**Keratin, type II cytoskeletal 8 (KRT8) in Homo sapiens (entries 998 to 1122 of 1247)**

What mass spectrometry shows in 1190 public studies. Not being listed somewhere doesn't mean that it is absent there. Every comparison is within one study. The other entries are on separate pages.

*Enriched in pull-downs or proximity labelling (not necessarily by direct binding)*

* anti-FLAG pull-downs from human HKE3 colon cancer cells | FLAG-BAD pull-down vs empty vector pull-down | 3.7-fold (n=6)
* anti-FLAG pull-downs from nuclear extract of human induced pluripotent stem cells | MBD3-3xFLAG pull-down vs untagged control pull-down | 3-fold (n=3)
* streptavidin pull-downs with biotinylated monobodies from human K562 cell lysate | D-DAM21 pull-down vs L-DAM21 pull-down | 2.4-fold (n=3)
* streptavidin pull-downs of biotinylated proteins from human RPE1 cells stably expressing mCherry-p62 | miniTurbo-mCherry-p62 proximity labelling vs mCherry-p62 without miniTurbo | 3-fold (n=4)
* anti-TY-1 pull-downs from human RPE1 hTERT TP53-/- BRCA1-/- cells with dox-inducible BRCA1 constructs | BRCA1 lacking exon 11 pull-down vs empty vector pull-down | quantified only in BRCA1 delta11 (n=3)
* anti-GFP nanobody pull-downs from nuclear extracts of human U2OS cells | YFP-PML pull-down vs wild-type control pull-down, both untreated | 2.1-fold (n=4)
* streptavidin pull-downs of biotinylated proteins from human U-2 OS cells expressing TurboID-RPA2-mCherry-Cry2 vs streptavidin pull-downs of biotinylated proteins from human U-2 OS cells expressing TurboID-mCherry-Cry2 | TurboID-RPA2 with blue light vs TurboID-mCherry-Cry2 with blue light | 2.1-fold (n=6, technical repeats)
* anti-GFP pull-downs from human U2OS cells | GFP-VPS4a pull-down vs GFP control pull-down | 8.9-fold (n=3)
* APEX2 proximity-labelling streptavidin pull-downs from human U2OS Flp-In T-REx cells expressing mitochondria-anchored FRB-FIS1 | APEX2-ULK1-K46I vs APEX2 alone, both tethered to mitochondria | 3.3-fold (n=3)

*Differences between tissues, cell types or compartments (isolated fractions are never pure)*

* Homo sapiens | embryonal carcinoma cells vs foreskin fibroblasts | 78-fold higher (n=3)
* Homo sapiens | primary adipocytes vs stromal vascular fraction | 2.3-fold lower (n=7)
* guanidine-HCl extracts of thoracic aortic aneurysm tissue from patients | heparin cation exchange peak vs protein extract | 13-fold lower (n=4)
* archival FFPE triple-negative breast cancer tissue, laser-microdissected cellular neighborhoods | immune-enriched vs tumor-enriched cellular neighborhood | 4.9-fold lower (n=4)
* Homo sapiens culture medium | CAF secretome vs colorectal cancer cell secretome | 2-fold lower (n=9)
* Homo sapiens | cancer-associated fibroblasts vs cancer cell lines | 11-fold lower (n=3)
* FACS-sorted cells from human cerebral organoids carrying a DCX-YFP reporter | DCX-YFP high vs DCX-YFP negative cells, time point 1 | 48-fold lower (n=3)
* Homo sapiens cultured cells | nucleus vs cytoplasm in mock-infected cells | 26-fold higher (n=4)
* Homo sapiens | cultured fibroblasts vs cultured keratinocytes | quantified only in keratinocytes (n=5)
* conditioned medium of human DiFi colorectal cancer cells | exomeres vs extracellular vesicle pellet, 2D culture | 2.1-fold higher (n=3)
* conditioned medium of human DiFi colorectal cancer cells | supermeres vs extracellular vesicle pellet, 2D culture | 6-fold higher (n=3)
* conditioned medium of human DiFi colorectal cancer cells | supermeres vs extracellular vesicle pellet, 3D culture | 3.6-fold higher (n=3)
* FACS-sorted cells from human duodenal organoids | TPH1-Venus positive enterochromaffin cells vs TPH1-Venus negative cells | 4.4-fold lower (n=5)
* Homo sapiens | embryonic stem cells vs foreskin fibroblasts | 27-fold higher (n=3)
* laser-capture microdissected formalin-fixed lung tissue from humans | epithelium overlying fibroblastic foci vs IPF alveoli | 2.1-fold higher (n=11)
* Homo sapiens | fibroblasts vs embryonic stem cells | 16-fold lower (n=3)
* laser-capture microdissected formalin-fixed lung tissue from humans | fibroblastic foci vs IPF alveoli | 4-fold lower (n=12)
* Homo sapiens | fibroblasts vs iPSCs | 4.1-fold lower (n=3)
* Homo sapiens | foreskin fibroblasts vs H9 embryonic stem cells | 1.9-fold lower (n=3)
* Homo sapiens | foreskin fibroblasts vs HS980 embryonic stem cells | 1.4-fold lower (n=3)
* Homo sapiens foreskin fibroblasts | nuclear vs cytoplasmic fraction, mock-infected | quantified only in Nucleus mock (n=3)
* Homo sapiens | tumor cell regions vs cancer-associated fibroblast regions | 58-fold higher (n=3)
* Homo sapiens HEK293F cells | nuclear fraction vs cytoplasmic fraction | 8.8-fold higher (n=4)
* human HEK293T cells expressing cleavable epitope-tagged REEP5 | microsomes vs cell lysate | 2.1-fold higher (n=3)
* Homo sapiens | hepatic stellate cells vs hepatocytes | 7.7-fold lower (n=3)
* Homo sapiens | HepG2 cells vs PH5CH hepatocytes | 2-fold higher (n=3)
* Homo sapiens | HT-29 cells vs iPSCs | 7.9-fold higher (n=3)
* Homo sapiens | Huh-7 Lunet hepatoma cells vs HEK293 cells | 140-fold higher (n=4)
* Homo sapiens | HUVECs vs iPSCs | 78-fold lower (n=3)
* Homo sapiens | hiPS cells vs HEK293 cells, both carrying inducible KRAB-dCas9 | 34-fold higher (n=3)
* Homo sapiens | KURAMOCHI vs OVSAHO cells | 5.2-fold higher (n=6)
* Homo sapiens | KURAMOCHI vs NIHOVCAR3 cells | 1.7-fold higher (n=6)
* Homo sapiens | KURAMOCHI vs CAOV3 cells | 3.5-fold higher (n=6)
* Homo sapiens | liver sinusoidal endothelial cells vs hepatocytes | 17-fold lower (n=3)
* laser-microdissected formalin-fixed paraffin-embedded lung sections from people with idiopathic pulmonary fibrosis | blood vessels vs alveoli | 2.1-fold lower (n=3)
* Homo sapiens | MCF-7 vs HEK293 cells | 16-fold higher (n=3)
* extracellular vesicles from human MDA-MB-231 breast cancer cells | MoVes vs small EVs | 1.8-fold lower (n=3)
* human neural stem cells | nucleus vs cytosol | 1.6-fold lower (n=4)
* Homo sapiens | islets vs exocrine tissue, non-pregnant | 2.6-fold lower (n=6)
* Homo sapiens | stroma vs tumor epithelium | 20-fold lower (n=15)
* Homo sapiens | PC3 vs 22RV1 cells, both vehicle controls in full medium | 2.1-fold lower (n=2)
* Homo sapiens | RKO cells vs iPSCs | 2.2-fold lower (n=3)
* Homo sapiens | SCC-25 cells vs HSC-6 cells | 9.5-fold lower (n=3)
* Homo sapiens | tumor cell compartment vs stroma compartment, primary tumor | 3.1-fold higher (n=12)
* Homo sapiens trophectoderm stem cells | extruded nanovesicles vs whole cell lysate | 2.4-fold lower (n=5)
* Homo sapiens trophectoderm stem cells | extracellular vesicles vs whole cell lysate | 15-fold lower (n=6)
* Homo sapiens | visceral vs subcutaneous adipose tissue | 190-fold higher (n=32)

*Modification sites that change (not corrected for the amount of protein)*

* K101 acetylation (P05787): human HAP1 cells | catalytically inactive HDAC3 transgene vs wild type | 2.6-fold higher (n=3)
* K101 acetylation (P05787): human HAP1 cells | HDAC3 knockout with catalytically inactive HDAC3 vs wild type | 8.8-fold higher (n=3)
* K108 acetylation (P05787): human HAP1 cells | HDAC3 knockout with catalytically inactive HDAC3 vs wild type | 7.9-fold higher (n=3)
* K11 acetylation (P05787): human HAP1 cells | MS-275 (3 µM, 24 h) vs untreated | 1.4-fold higher (n=3)
* K11 acetylation (P05787): human HAP1 cells | catalytically inactive HDAC3 transgene vs wild type | 2.5-fold higher (n=3)
* K11 acetylation (P05787): human HAP1 cells | HDAC3 knockout with catalytically inactive HDAC3 vs wild type | 7.2-fold higher (n=3)
* K117 ubiquitination (GlyGly-Lys) (P05787): human A549-ACE2 cells | SARS-CoV-2 infection (24 h) vs mock | 1.9-fold higher (n=4)
* K122 acetylation (P05787): human HAP1 cells | HDAC3 knockout with catalytically inactive HDAC3 vs wild type | 7.9-fold higher (n=3)
* K130 acetylation (P05787): human HAP1 cells | MS-275 (3 µM, 24 h) vs untreated | 1.3-fold higher (n=3)
* K130 acetylation (P05787): human HAP1 cells | catalytically inactive HDAC3 transgene vs wild type | 2.3-fold higher (n=3)
* K130 acetylation (P05787): human HAP1 cells | HDAC3 knockout with catalytically inactive HDAC3 vs wild type | 6.8-fold higher (n=3)
* K130 ubiquitylation (GlyGly on lysine) (P05787): left atrial appendage tissue of patients undergoing cardiac valve surgery | atrial fibrillation vs sinus rhythm | 1.5-fold lower (n=3)
* K185 acetylation (P05787): human HAP1 cells | HDAC3 knockout with catalytically inactive HDAC3 vs wild type | 1.7-fold higher (n=3)
* K198 ubiquitylation (GlyGly on lysine) (P05787): left atrial appendage tissue of patients undergoing cardiac valve surgery | atrial fibrillation vs sinus rhythm | 2.8-fold lower (n=3)
* K325 acetylation (P05787): human HAP1 cells | HDAC3 knockout with catalytically inactive HDAC3 vs wild type | 3.7-fold higher (n=3)
* K347 ubiquitination (GlyGly-Lys) (P05787): human A549-ACE2 cells | SARS-CoV-2 infection (24 h) vs mock | 2-fold higher (n=4)
* K8 acetylation (P05787): human HAP1 cells | MS-275 (3 µM, 24 h) vs untreated | 1.4-fold higher (n=3)
* K8 acetylation (P05787): human HAP1 cells | catalytically inactive HDAC3 transgene vs wild type | 2.9-fold higher (n=3)
* K8 acetylation (P05787): human HAP1 cells | HDAC3 knockout with catalytically inactive HDAC3 vs wild type | 9.8-fold higher (n=3)
* K92 acetylation (P05787): human HAP1 cells | MS-275 (3 µM, 24 h) vs untreated | 1.6-fold higher (n=3)
* K92 acetylation (P05787): human HAP1 cells | HDAC3 knockout with catalytically inactive HDAC3 vs wild type | 5.3-fold higher (n=3)
* S104 phosphorylation (P05787): human PANC-1 pancreatic carcinoma cells | vvDD-IL2 vaccinia virus infection vs mock | 2.4-fold higher (n=4)
* S104 phosphorylation (P05787): human RPE-1 retinal pigment epithelial cells | DYRK1A(WT)-SFB overexpression vs parental | 2.1-fold higher (n=4)
* S104 phosphorylation (P05787): human RPE-1 retinal pigment epithelial cells | kinase-dead DYRK1A(K188R)-SFB vs wild-type DYRK1A-SFB overexpression | 2.3-fold lower (n=4)
* S124 phosphorylation (P05787): human pancreatic ductal adenocarcinoma cells | copanlisib (24 h) vs vehicle control (24 h) | 2.8-fold higher (n=3)
* S124 phosphorylation (P05787): human pancreatic ductal adenocarcinoma cells | copanlisib plus subasumstat (24 h) vs vehicle control (24 h) | 2.8-fold higher (n=3)
* S13 phosphorylation (P05787): human retinal pigment epithelial cells | okadaic acid vs untreated | 5-fold higher (n=3)
* S13 phosphorylation (P05787): human RPE-1 retinal pigment epithelial cells | DYRK1A(WT)-SFB overexpression vs parental | 1.8-fold higher (n=4)
* S13 phosphorylation (P05787): human RPE-1 retinal pigment epithelial cells | kinase-dead DYRK1A(K188R)-SFB vs wild-type DYRK1A-SFB overexpression | 1.5-fold lower (n=4)
* S13 phosphorylation (P05787): human SW-480 colorectal adenocarcinoma cells | LB-100 (4 µM, 12 h) vs untreated | 3.9-fold higher (n=4)
* S15 phosphorylation (P05787): human 59M ovarian cancer cells | carboplatin vs untreated, control siRNA | 3.8-fold lower (n=4)
* S15 phosphorylation (P05787): human 59M ovarian cancer cells | CT45 siRNA vs control siRNA, untreated | 1.6-fold lower (n=4)
* S15 phosphorylation (P05787): human PANC-1 pancreatic carcinoma cells | vvDD-IL2 vaccinia virus infection vs mock | 1.7-fold higher (n=4)
* S15 phosphorylation (P05787): human retinal pigment epithelial cells | USP7 inhibitor (2 h) vs untreated | 1.6-fold higher (n=3)
* S15 phosphorylation (P05787): human retinal pigment epithelial cells | USP7 inhibitor (4 h) vs untreated | 1.5-fold higher (n=2)
* S15 phosphorylation (P05787): human retinal pigment epithelial cells | okadaic acid vs untreated | 3.3-fold higher (n=3)
* S15 phosphorylation (P05787): human SW-480 colorectal adenocarcinoma cells | LB-100 (4 µM, 12 h) vs untreated | 5.3-fold higher (n=4)
* S2 phosphorylation (P05787): human PANC-1 pancreatic carcinoma cells | vvDD-IL2 vaccinia virus infection vs mock | 1.4-fold lower (n=4)
* S2 phosphorylation (P05787): human SW-480 colorectal adenocarcinoma cells | LB-100 (4 µM, 12 h) vs untreated | 1.6-fold higher (n=4)
* S21 phosphorylation (P05787): human A549-ACE2 cells | SARS-CoV-2 infection (24 h) vs mock | 3.1-fold higher (n=3)
* S24 phosphorylation (P05787): human A549-ACE2 cells | SARS-CoV-2 infection (24 h) vs mock | 3.6-fold higher (n=3)
* S24 phosphorylation (P05787): human K562 chronic myeloid leukemia cells and their imatinib-resistant derivative ImR | imatinib-resistant ImR vs parental K562, both drug-free | 2.1-fold higher (n=4)
* S24 phosphorylation (P05787): human MDA-MB-231 breast cancer cells | PPP1R9B knockout vs parental cells | 4.1-fold higher (n=3)
* S24 phosphorylation (P05787): human OVCAR5 ovarian cancer cells | cisplatin for 24 h vs untreated, V5-CT45 cells | 23-fold higher (n=4)
* S24 phosphorylation (P05787): human retinal pigment epithelial cells | USP7 inhibitor (4 h) vs untreated | 1.4-fold higher (n=2)
* S24 phosphorylation (P05787): human retinal pigment epithelial cells | okadaic acid vs untreated | 3-fold higher (n=3)
* S24 phosphorylation (P05787): human RPE-1 retinal pigment epithelial cells | DYRK1A(WT)-SFB overexpression vs parental | 3.6-fold higher (n=4)
* S24 phosphorylation (P05787): human RPE-1 retinal pigment epithelial cells | kinase-dead DYRK1A(K188R)-SFB vs wild-type DYRK1A-SFB overexpression | 3-fold lower (n=4)
* S24 phosphorylation (P05787): human pluripotent stem cells differentiating into cerebral organoids | 4 days vs 0 min of differentiation | 1.7-fold lower (n=4)
* S24 phosphorylation (P05787): human pluripotent stem cells differentiating into cerebral organoids | 8 days vs 0 min of differentiation | 2.3-fold lower (n=4)
* S24 phosphorylation (P05787): human SW-480 colorectal adenocarcinoma cells | LB-100 (4 µM, 12 h) vs untreated | 3.5-fold higher (n=4)
* S243 phosphorylation (P05787): human pancreatic ductal adenocarcinoma cells | copanlisib (24 h) vs vehicle control (24 h) | 2.3-fold higher (n=3)
* S243 phosphorylation (P05787): human pancreatic ductal adenocarcinoma cells | copanlisib plus subasumstat (24 h) vs vehicle control (24 h) | 2.2-fold higher (n=3)
* S247 phosphorylation (P05787): human pancreatic ductal adenocarcinoma cells | copanlisib (24 h) vs vehicle control (24 h) | 2.3-fold higher (n=3)
* S247 phosphorylation (P05787): human pancreatic ductal adenocarcinoma cells | copanlisib plus subasumstat (24 h) vs vehicle control (24 h) | 2.2-fold higher (n=3)
* S251 phosphorylation (P05787): human BT-474 cells | 10% serum (10 min) vs untreated | 5.7-fold higher (n=4)
* S251 phosphorylation (P05787): human pancreatic ductal adenocarcinoma cells | copanlisib plus subasumstat (24 h) vs vehicle control (24 h) | 1.5-fold higher (n=3)
* S253 phosphorylation (P05787): human HCT116 cells | Salmonella infection (30 min) vs uninfected | 2.7-fold higher (n=3)
* S253 phosphorylation (P05787): human HCT116 cells | Salmonella infection (2 h) vs uninfected | 6.7-fold higher (n=3)
* S253 phosphorylation (P05787): human HCT116 cells | Salmonella infection for 2 h vs 30 min | 2.1-fold higher (n=3)
* S253 phosphorylation (P05787): human pancreatic ductal adenocarcinoma cells | copanlisib (24 h) vs vehicle control (24 h) | 2.2-fold higher (n=3)
* S253 phosphorylation (P05787): human pancreatic ductal adenocarcinoma cells | copanlisib plus subasumstat (24 h) vs vehicle control (24 h) | 2.4-fold higher (n=3)
* S253 phosphorylation (P05787): human retinal pigment epithelial cells | USP7 inhibitor (2 h) vs untreated | 1.6-fold higher (n=3)
* S253 phosphorylation (P05787): human retinal pigment epithelial cells | USP7 inhibitor (4 h) vs untreated | 1.7-fold higher (n=2)
* S253 phosphorylation (P05787): human retinal pigment epithelial cells | okadaic acid vs untreated | 4.9-fold higher (n=3)
* S253 phosphorylation (P05787): orthotopic xenograft tumours of human HPAF-II pancreatic cancer cells in NSG mice | ETC-159 (56 h) vs vehicle | 1.8-fold higher (n=5)
* S258 phosphorylation (P05787): human HCT116 cells | Salmonella infection (2 h) vs uninfected | 2.3-fold higher (n=3)
* S258 phosphorylation (P05787): human HCT116 cells | Salmonella infection for 2 h vs 30 min | 1.7-fold higher (n=3)
* S258 phosphorylation (P05787): human MIA PaCa-2 pancreatic cancer cells grown in 3D ultra-low adherence culture | ARS-1620 (24 h) vs DMSO | 5.9-fold higher (n=3)